Polar metabolites in blood plasma of typically developing human males measured by HILIC LC-MS in positive ion mode

Blood plasma was drawn into EDTA tubes from typically developing males, who served as age-matched controls in a study of Fragile X syndrome. That condition is caused by a trinucleotide repeat expansion in FMR1 that silences the gene and removes its protein, FMRP, and it has been linked to altered glutamine and glutamate metabolism. Polar metabolites were extracted with 80% methanol and separated by hydrophilic interaction chromatography before positive-mode mass spectrometry.

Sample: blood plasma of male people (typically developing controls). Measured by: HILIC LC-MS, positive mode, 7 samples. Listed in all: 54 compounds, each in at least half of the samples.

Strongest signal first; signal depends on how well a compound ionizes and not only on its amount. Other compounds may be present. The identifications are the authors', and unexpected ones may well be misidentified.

* Betaine
* Carnitine
* Creatinine
* Proline
* Creatine
* Glutamine
* Valine
* Histidine
* Leucine
* Isoleucine
* Phenylalanine
* Arginine
* Tryptophan
* Aminoisobutyric acid
* N-Methylalanine
* Alanine
* 3-Dehydroxycarnitine
* 3-Methylhistidine
* Methionine
* Tyrosine
* Lysine
* Citrulline
* Threonine or Homoserine
* Hypoxanthine
* Bilirubin
* Guanidoacetic acid
* Taurine
* Caffeine
* Cystine
* Theophylline or Theobromine or Paraxanthine
* Dimethylarginine
* Nicotinamide
* Ornithine
* Asparagine
* Phosphocholine
* N6,N6,N6-Trimethyllysine
* Serine
* Kynurenine
* Sarcosine
* Pantothenic acid
* CAR DC5:0
* Glycochenodeoxycholic acid
* N6-Isopentenyladenine
* 4-Guanidinobutanoic acid
* Cytosine
* Glycine
* Biliverdin
* N-Acetyltryptophan
* Trigonelline
* Phosphoethanolamine
* N-Acetylneuraminic acid
* Inosine
* N-Acetyl-beta-glucosaminylamine
* S-Adenosylhomocysteine

Glycine and serine rank low, but signal strength in this mode depends heavily on how well each compound ionizes, so the ranking does not reflect relative concentrations in plasma. Caffeine and the dimethylxanthines come from the diet.